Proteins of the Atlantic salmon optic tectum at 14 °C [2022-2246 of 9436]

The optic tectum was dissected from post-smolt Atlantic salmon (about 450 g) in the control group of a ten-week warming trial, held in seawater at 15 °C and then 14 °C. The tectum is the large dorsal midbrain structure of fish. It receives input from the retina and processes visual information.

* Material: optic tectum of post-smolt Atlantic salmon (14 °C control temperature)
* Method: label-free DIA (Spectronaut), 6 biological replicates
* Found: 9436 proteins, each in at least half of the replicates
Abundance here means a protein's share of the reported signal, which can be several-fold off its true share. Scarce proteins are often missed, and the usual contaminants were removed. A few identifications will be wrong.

| rank | gene | name | abundance (ppm) | detected in |
| --- | --- | --- | --- | --- |
| 2022 | LOC106586263 | FERM, RhoGEF and pleckstrin domain-containing protein 1-like isoform X1 | 45 | 6/6 |
| 2023 | GRB2 | Growth factor receptor-bound protein 2 | 45 | 6/6 |
| 2024 | LOC106589656 | Ras-related protein Rab-4 | 45 | 6/6 |
| 2025 | LOC106588790 | Cytosolic purine 5'-nucleotidase-like isoform X1 | 45 | 6/6 |
| 2026 | PHS | 4a-hydroxytetrahydrobiopterin dehydratase | 45 | 6/6 |
| 2027 | eif3a | Eukaryotic translation initiation factor 3 subunit A | 45 | 6/6 |
| 2028 | LOC106575942 | Glyceraldehyde-3-phosphate dehydrogenase | 45 | 6/6 |
| 2029 | LOC106600038 | protein-tyrosine-phosphatase | 45 | 6/6 |
| 2030 | LOC106585548 | U5 small nuclear ribonucleoprotein 200 kDa helicase | 45 | 6/6 |
| 2031 | AP1M1 | AP-1 complex subunit mu-1 | 45 | 6/6 |
| 2032 | LOC106605058 | ER membrane protein complex subunit 2 | 45 | 6/6 |
| 2033 | cops5 | COP9 constitutive photomorphogenic homolog subunit 5 | 44 | 6/6 |
| 2034 | LOC106565434 | Erythrocyte band 7 integral membrane protein-like isoform X1 | 44 | 6/6 |
| 2035 | LOC106584354 | non-specific serine/threonine protein kinase | 44 | 6/6 |
| 2036 | IF5A1 | Eukaryotic translation initiation factor 5A | 44 | 6/6 |
| 2037 | LOC106612648 | ARF GTPase-activating protein GIT1-like isoform X1 | 44 | 6/6 |
| 2038 | IR3IP | Immediate early response 3-interacting protein 1 | 44 | 6/6 |
| 2039 | LOC106567630 | Heterogeneous nuclear ribonucleoprotein L-like isoform X1 | 44 | 6/6 |
| 2040 | mapk10 | Stress-activated protein kinase JNK | 44 | 6/6 |
| 2041 | PRVU | Parvalbumin | 44 | 6/6 |
| 2042 | LOC106583462 | Transforming protein RhoA-like | 44 | 6/6 |
| 2043 | LOC106562888 | Amino acid transporter | 44 | 6/6 |
| 2044 | LOC106565165 | Protein KIAA1045-like isoform X1 | 44 | 6/6 |
| 2045 | COR1A | Coronin | 44 | 6/6 |
| 2046 | PGP | Phosphoglycolate phosphatase | 44 | 6/6 |
| 2047 | LOC106561138 | CAP-Gly domain-containing linker protein 1-like | 44 | 6/6 |
| 2048 | LOC106602758 | Leucine-rich repeat transmembrane neuronal protein 1-like | 44 | 6/6 |
| 2049 | rs23 | 40S ribosomal protein S23 | 44 | 6/6 |
| 2050 | LOC106609595 | Protein piccolo-like | 44 | 6/6 |
| 2051 | syt3 | Synaptotagmin-3 | 44 | 6/6 |
| 2052 | LOC106599122 | Uncharacterized protein si:ch211-153l6.6 isoform X1 | 44 | 6/6 |
| 2053 | rltpr | Leucine-rich repeat-containing protein 16C | 44 | 6/6 |
| 2054 | LOC106612563 | Glutathione S-transferase | 44 | 6/6 |
| 2055 | LOC106587585 | 39S ribosomal protein L4, mitochondrial-like | 44 | 6/6 |
| 2056 | LOC106607511 | MAGUK p55 subfamily member 3-like isoform X1 | 44 | 6/6 |
| 2057 | LOC100380749 | Hypoxia up-regulated protein 1 | 44 | 6/6 |
| 2058 | LOC106560995 | Protein phosphatase 1H-like isoform X1 | 44 | 6/6 |
| 2059 | LOC106586070 | Collagen alpha-3(VI) chain-like | 44 | 6/6 |
| 2060 | zadh2 | Zinc-binding alcohol dehydrogenase domain-containing protein 2 | 44 | 6/6 |
| 2061 | LOC106579565 | Dipeptidyl aminopeptidase-like protein 6 isoform X1 | 44 | 6/6 |
| 2062 | hexdc | beta-N-acetylhexosaminidase | 44 | 6/6 |
| 2063 | LOC106612653 | Rap1 GTPase-activating protein 2-like isoform X1 | 44 | 6/6 |
| 2064 | rrp12 | RRP12-like protein isoform X1 | 44 | 6/6 |
| 2065 | armt1 | Sugar phosphate phosphatase | 44 | 6/6 |
| 2066 | COPD | Coatomer subunit delta | 44 | 6/6 |
| 2067 | LOC106603140 | EH domain-containing protein 1-like | 44 | 6/6 |
| 2068 | OTUB1 | Ubiquitin thioesterase | 44 | 6/6 |
| 2069 | LOC106576174 | Coiled-coil domain-containing protein 136-like isoform X1 | 44 | 6/6 |
| 2070 | LOC106572714 | Structural maintenance of chromosomes protein | 44 | 6/6 |
| 2071 | LOC106602948 | High mobility group protein B3-like isoform X1 | 44 | 6/6 |
| 2072 | LOC106606574 | Protein Njmu-R1-like | 44 | 6/6 |
| 2073 | atxn2l | Ataxin-2-like protein isoform X1 | 44 | 6/6 |
| 2074 | aqr | Intron-binding protein aquarius | 44 | 6/6 |
| 2075 | LOC106596021 | non-specific serine/threonine protein kinase | 43 | 6/6 |
| 2076 | rps29 | 40S ribosomal protein S29 | 43 | 6/6 |
| 2077 | LOC106575554 | Calcium-binding protein 39-like | 43 | 6/6 |
| 2078 | RS3 | DNA-(apurinic or apyrimidinic site) lyase | 43 | 6/6 |
| 2079 | LOC106570467 | Protein-serine/threonine kinase | 43 | 6/6 |
| 2080 | LOC106566209 | Poly(RC)-binding protein 2-like isoform X1 | 43 | 6/6 |
| 2081 | LOC106566493 | Plexin A3-like isoform X1 | 43 | 6/6 |
| 2082 | arfp1 | Arfaptin-1 isoform X1 | 43 | 6/6 |
| 2083 | LOC106603382 | Neuroligin-3-like isoform X1 | 43 | 6/6 |
| 2084 | LOC106576751 | Glutathione S-transferase kappa | 43 | 6/6 |
| 2085 | LOC106577496 | Actin-binding LIM protein 2-like isoform X1 | 43 | 6/6 |
| 2086 | LOC106612896 | Serine/threonine-protein kinase DCLK1-like isoform X1 | 43 | 6/6 |
| 2087 | PGTA | Geranylgeranyl transferase type-2 subunit alpha | 43 | 6/6 |
| 2088 | LOC106603362 | Platelet-activating factor acetylhydrolase IB subunit beta-like | 43 | 6/6 |
| 2089 | LOC106576896 | Eukaryotic translation initiation factor 3 subunit L | 43 | 6/6 |
| 2090 | LOC106603458 | AP complex subunit beta | 43 | 6/6 |
| 2091 | LOC106601651 | Hydroxyacylglutathione hydrolase isoform X1 | 43 | 6/6 |
| 2092 | LOC106566436 | Crk-like protein | 43 | 6/6 |
| 2093 | MRP | MARCKS-related protein | 43 | 6/6 |
| 2094 | LOC106600820 | Junction plakoglobin-like isoform X1 | 43 | 6/6 |
| 2095 | LOC106572368 | Plexin-A1-like isoform X1 | 43 | 6/6 |
| 2096 | LOC106596229 | Proteasome-associated protein ECM29 homolog | 43 | 6/6 |
| 2097 | LOC106562356 | Importin-7-like | 43 | 6/6 |
| 2098 | LOC106567898 | Ribonuclease kappa | 43 | 6/6 |
| 2099 | LOC106612982 | Trafficking protein particle complex subunit | 43 | 6/6 |
| 2100 | LOC106591157 | Protein kinase C epsilon type-like | 43 | 6/6 |
| 2101 | LOC106567853 | Myelin proteolipid protein-like isoform X1 | 43 | 6/6 |
| 2102 | slc7a3 | Cationic amino acid transporter 3 | 43 | 6/6 |
| 2103 | LOC106596806 | GTP-binding protein Rheb-like | 43 | 6/6 |
| 2104 | LOC106571213 | Melanoma inhibitory activity protein 3-like isoform X1 | 43 | 6/6 |
| 2105 | dnajc6 | Tyrosine-protein phosphatase auxilin isoform X1 | 43 | 6/6 |
| 2106 | LOC106583473 | Synaptophysin-like protein 1 | 43 | 6/6 |
| 2107 | LOC106574338 | Neural cell adhesion molecule 2-like isoform X1 | 43 | 6/6 |
| 2108 | LOC106607474 | Neurabin-2-like | 43 | 6/6 |
| 2109 | PA2G4 | Proliferation-associated protein 2G4 | 43 | 6/6 |
| 2110 | LOC106612112 | Serine/threonine-protein phosphatase | 43 | 6/6 |
| 2111 | LOC106573542 | Scaffold attachment factor B2-like isoform X1 | 43 | 6/6 |
| 2112 | BMCC1 | BNIP2 motif-containing molecule at the C-terminal region 1 | 43 | 6/6 |
| 2113 | LOC106567059 | dynamin GTPase | 43 | 6/6 |
| 2114 | dhcr7 | 7-dehydrocholesterol reductase isoform X1 | 43 | 6/6 |
| 2115 | LOC106612536 | Alpha-2-macroglobulin-like | 43 | 6/6 |
| 2116 | ctnna1 | Catenin alpha-1 | 43 | 6/6 |
| 2117 | LOC106569583 | Cell adhesion molecule 3-like isoform X1 | 43 | 6/6 |
| 2118 | alg11 | GDP-Man:Man(3)GlcNAc(2)-PP-Dol alpha-1,2-mannosyltransferase | 43 | 6/6 |
| 2119 | PAK3 | non-specific serine/threonine protein kinase | 43 | 6/6 |
| 2120 | wdr92 | WD repeat-containing protein 92 isoform X1 | 43 | 6/6 |
| 2121 | pam | Peptidyl-glycine alpha-amidating monooxygenase isoform X1 | 43 | 6/6 |
| 2122 | LOC106612087 | UBX domain-containing protein 1-like | 42 | 6/6 |
| 2123 | LOC106608082 | peptidylprolyl isomerase | 42 | 6/6 |
| 2124 | LOC106606500 | heme oxygenase (biliverdin-producing) | 42 | 6/6 |
| 2125 | LOC106572832 | Phosphoinositide phospholipase C | 42 | 6/6 |
| 2126 | LOC106606839 | cAMP-dependent protein kinase | 42 | 6/6 |
| 2127 | RDH12 | Retinol dehydrogenase 12 | 42 | 6/6 |
| 2128 | LOC106607728 | 5'-nucleotidase domain-containing protein 1-like isoform X1 | 42 | 6/6 |
| 2129 | LOC106572092 | Inositol 1,4,5-trisphosphate receptor | 42 | 4/6 |
| 2130 | LOC106611329 | Microtubule-associated protein RP/EB family member 3-like | 42 | 6/6 |
| 2131 | vcan | Versican core protein | 42 | 6/6 |
| 2132 | gnas | Guanine nucleotide-binding protein G(S) subunit alpha isoform X1 | 42 | 6/6 |
| 2133 | acyp1 | Acylphosphatase | 42 | 6/6 |
| 2134 | LOC106587016 | Glutamate receptor | 42 | 6/6 |
| 2135 | LOC106590342 | Band 4.1-like protein 3 isoform X1 | 42 | 6/6 |
| 2136 | AASD1 | Alanyl-tRNA synthetase domain-containing protein 1 | 42 | 6/6 |
| 2137 | LOC106567057 | Low-density lipoprotein receptor-related protein 1-like isoform X1 | 42 | 6/6 |
| 2138 | LOC106566934 | Mitochondrial fission process protein 1 | 42 | 6/6 |
| 2139 | LOC106581666 | Collagen alpha-3(VI) chain-like isoform X1 | 42 | 6/6 |
| 2140 | LOC106600842 | Chromobox protein homolog 1-like | 42 | 6/6 |
| 2141 | LOC106560291 | Growth hormone-inducible transmembrane protein-like | 42 | 6/6 |
| 2142 | csn4 | COP9 signalosome complex subunit 4 | 42 | 6/6 |
| 2143 | H1B | Heterochromatin protein 1-binding protein 3-like | 42 | 6/6 |
| 2144 | LOC106592115 | Epsin-3-like isoform X1 | 42 | 6/6 |
| 2145 | LOC106567000 | Disco-interacting protein 2 homolog B-A isoform X1 | 42 | 6/6 |
| 2146 | LOC106571370 | Clavesin-2 | 42 | 6/6 |
| 2147 | LOC106584732 | Disintegrin and metalloproteinase domain-containing protein 10-like isoform X1 | 42 | 6/6 |
| 2148 | sart3 | Squamous cell carcinoma antigen recognized by T-cells 3 isoform X1 | 42 | 6/6 |
| 2149 | LOC106592647 | Enoyl-CoA delta isomerase 1, mitochondrial-like | 42 | 6/6 |
| 2150 | LOC106576033 | Leukotriene A(4) hydrolase | 42 | 6/6 |
| 2151 | cbln2 | Cerebellin-2 | 42 | 6/6 |
| 2152 | LOC106563238 | Glutamate receptor | 42 | 6/6 |
| 2153 | dhx9 | RNA helicase | 42 | 6/6 |
| 2154 | alg6 | Alpha-1,3-glucosyltransferase | 42 | 6/6 |
| 2155 | LOC106594438 | MAGUK p55 subfamily member 6-like | 42 | 6/6 |
| 2156 | LOC106564348 | Tether containing UBX domain for GLUT4-like | 42 | 6/6 |
| 2157 | LOC106586113 | Inactive dipeptidyl peptidase 10-like isoform X1 | 42 | 6/6 |
| 2158 | mgarp | Protein MGARP isoform X1 | 42 | 6/6 |
| 2159 | LOC106588635 | AT-rich interactive domain-containing protein 1A-like isoform X1 | 42 | 6/6 |
| 2160 | RSMB | Small nuclear ribonucleoprotein-associated protein | 42 | 6/6 |
| 2161 | LOC106583680 | Solute carrier family 12 member 5-like | 42 | 6/6 |
| 2162 | LOC106596430 | Guanine nucleotide-binding protein G(Olf) subunit alpha-like | 42 | 6/6 |
| 2163 | wars | Tryptophan--tRNA ligase, cytoplasmic | 42 | 6/6 |
| 2164 | LOC106592649 | WD repeat-containing protein 88-like isoform X1 | 42 | 4/6 |
| 2165 | VAPA | VAMP (Vesicle-associated membrane protein)-associated protein A isoform X2 | 41 | 6/6 |
| 2166 | LOC106608606 | protein-tyrosine-phosphatase | 41 | 6/6 |
| 2167 | CLIC4 | Chloride intracellular channel protein | 41 | 6/6 |
| 2168 | LOC106599146 | ATP-binding cassette sub-family D member 3-like | 41 | 6/6 |
| 2169 | EI2BG | Translation initiation factor eIF-2B subunit gamma | 41 | 6/6 |
| 2170 | LOC106600594 | Muscleblind-like protein 1 isoform X1 | 41 | 6/6 |
| 2171 | ruvbl2 | RuvB-like helicase | 41 | 6/6 |
| 2172 | LOC106577251 | Eukaryotic translation initiation factor 4E-like isoform X1 | 41 | 6/6 |
| 2173 | LOC106600990 | 116 kDa U5 small nuclear ribonucleoprotein component | 41 | 6/6 |
| 2174 | TOM7 | Mitochondrial import receptor subunit TOM7 homolog | 41 | 6/6 |
| 2175 | LOC106612436 | ATP-binding cassette sub-family F member 3-like | 41 | 6/6 |
| 2176 | ATG7 | Ubiquitin-like modifier-activating enzyme ATG7 | 41 | 6/6 |
| 2177 | LOC106606775 | Rap1 GTPase-GDP dissociation stimulator 1-like | 41 | 6/6 |
| 2178 | LOC106583524 | Metabotropic glutamate receptor 2-like | 41 | 6/6 |
| 2179 | LOC100196671 | phosphopyruvate hydratase | 41 | 6/6 |
| 2180 | LOC106571352 | Protein LEG1 homolog | 41 | 6/6 |
| 2181 | DDAH2 | dimethylargininase | 41 | 6/6 |
| 2182 | ncl | Nucleolin | 41 | 6/6 |
| 2183 | LOC106583463 | NCK-interacting protein with SH3 domain-like isoform X1 | 41 | 6/6 |
| 2184 | LOC106591986 | Ras-related protein Rab-11A | 41 | 6/6 |
| 2185 | paca | Glucagon family neuropeptides isoform X1 | 41 | 6/6 |
| 2186 | LSM3 | U6 snRNA-associated Sm-like protein LSm3 | 41 | 6/6 |
| 2187 | LOC106570447 | Gamma-aminobutyric acid type B receptor subunit 2-like isoform X1 | 41 | 6/6 |
| 2188 | LOC106609131 | Transportin-3-like | 41 | 6/6 |
| 2189 | LOC106576183 | Cyclin-dependent kinase 17-like | 41 | 6/6 |
| 2190 | RUXG | Small nuclear ribonucleoprotein G | 41 | 6/6 |
| 2191 | srsf9 | Serine/arginine-rich splicing factor 9 | 41 | 6/6 |
| 2192 | LOC106585420 | Mitochondrial-processing peptidase subunit alpha-like | 41 | 6/6 |
| 2193 | MGST3 | Microsomal glutathione S-transferase 3 | 41 | 6/6 |
| 2194 | LOC106561878 | Bifunctional glutamate/proline--tRNA ligase-like isoform X1 | 41 | 6/6 |
| 2195 | LOC106568078 | Unconventional myosin-XVIIIa-like | 41 | 6/6 |
| 2196 | LOC106565671 | AMP deaminase | 41 | 6/6 |
| 2197 | LOC106580550 | Testosterone 17-beta-dehydrogenase 3-like | 41 | 5/6 |
| 2198 | LOC106605337 | Tyrosine-protein phosphatase non-receptor type 23-like isoform X1 | 41 | 6/6 |
| 2199 | LOC106604950 | Stress-70 protein, mitochondrial | 41 | 6/6 |
| 2200 | LOC106600941 | Serine/threonine-protein kinase BRSK2-like isoform X1 | 41 | 6/6 |
| 2201 | LOC106587557 | threonine--tRNA ligase | 41 | 6/6 |
| 2202 | LOC106574738 | Peripheral plasma membrane protein CASK-like | 41 | 6/6 |
| 2203 | LOC106601593 | TBC1 domain family member 10B-like isoform X1 | 41 | 6/6 |
| 2204 | LOC106584740 | cAMP-regulated phosphoprotein 19-like | 41 | 6/6 |
| 2205 | pgm2 | phosphoglucomutase (alpha-D-glucose-1,6-bisphosphate-dependent) | 40 | 6/6 |
| 2206 | LOC106567646 | Opioid-binding protein/cell adhesion molecule-like isoform X1 | 40 | 6/6 |
| 2207 | LOC106569633 | Secretogranin-2-like | 40 | 6/6 |
| 2208 | NDRG1 | NDRG1 | 40 | 6/6 |
| 2209 | bgn | Biglycan | 40 | 5/6 |
| 2210 | LOC106573440 | Glycine cleavage system H protein | 40 | 6/6 |
| 2211 | LOC106582340 | Neuroglobin-like | 40 | 6/6 |
| 2212 | LOC106575122 | Neural cell adhesion molecule 2-like isoform X1 | 40 | 6/6 |
| 2213 | LOC106582358 | CLIP-associating protein 1-like isoform X1 | 40 | 6/6 |
| 2214 | HS90A | Heat shock protein 90-alpha 1 | 40 | 6/6 |
| 2215 | LOC106601798 | Neuronal-specific septin-3-like isoform X3 | 40 | 6/6 |
| 2216 | CALR | Calreticulin | 40 | 6/6 |
| 2217 | synpr | Synaptoporin | 40 | 6/6 |
| 2218 | LOC106585457 | Prostaglandin E synthase 2 | 40 | 6/6 |
| 2219 | LOC106585040 | Synaptic vesicle glycoprotein 2C-like | 40 | 6/6 |
| 2220 | LOC106563933 | 1,4-alpha-glucan-branching enzyme-like | 40 | 6/6 |
| 2221 | phyhd1 | Phytanoyl-CoA dioxygenase domain-containing protein 1 | 40 | 4/6 |
| 2222 | HPCL1 | Hippocalcin-like protein 1 | 40 | 6/6 |
| 2223 | LOC106601562 | Eukaryotic translation initiation factor 3 subunit D | 40 | 6/6 |
| 2224 | LOC106587741 | U2 small nuclear ribonucleoprotein A'-like | 40 | 6/6 |
| 2225 | LOC106563122 | Dihydropyrimidinase-related protein 2-like | 40 | 6/6 |
| 2226 | LOC106607264 | C-type mannose receptor 2-like | 40 | 6/6 |
| 2227 | LOC106579752 | Phospholipid scramblase | 40 | 6/6 |
| 2228 | LOC106602157 | Sodium/potassium-transporting ATPase subunit alpha | 40 | 6/6 |
| 2229 | LOC106600930 | Calmodulin-regulated spectrin-associated protein 3-like isoform X1 | 40 | 6/6 |
| 2230 | LOC106588750 | Biotinidase-like | 40 | 6/6 |
| 2231 | LOC106612042 | Glypican-3-like | 40 | 6/6 |
| 2232 | LOC106587249 | Methylmalonyl-CoA epimerase, mitochondrial-like isoform X1 | 40 | 6/6 |
| 2233 | LOC106583630 | aminoacyl-tRNA hydrolase | 40 | 6/6 |
| 2234 | LOC106599044 | Protein bassoon-like | 40 | 6/6 |
| 2235 | LOC106568741 | UAP56-interacting factor | 40 | 6/6 |
| 2236 | 143B1 | 14-3-3 protein theta | 40 | 6/6 |
| 2237 | ppp2r5d | Serine/threonine protein phosphatase 2A regulatory subunit | 40 | 6/6 |
| 2238 | LOC106580487 | Armadillo repeat protein deleted in velo-cardio-facial syndrome-like | 40 | 6/6 |
| 2239 | LOC106594940 | Neurocalcin-delta A-like | 40 | 6/6 |
| 2240 | SMD2 | Small nuclear ribonucleoprotein Sm D2 | 40 | 6/6 |
| 2241 | LOC106605281 | Ras/Rap GTPase-activating protein SynGAP-like isoform X1 | 40 | 6/6 |
| 2242 | acoxl | Acyl-coenzyme A oxidase | 40 | 6/6 |
| 2243 | LOC106584400 | UBX domain-containing protein 6-like | 40 | 6/6 |
| 2244 | LOC106587038 | Solute carrier family 12 member 2-like isoform X1 | 40 | 6/6 |
| 2245 | FABPH | Fatty acid-binding protein, heart | 40 | 6/6 |
| 2246 | PROF2 | Profilin | 40 | 6/6 |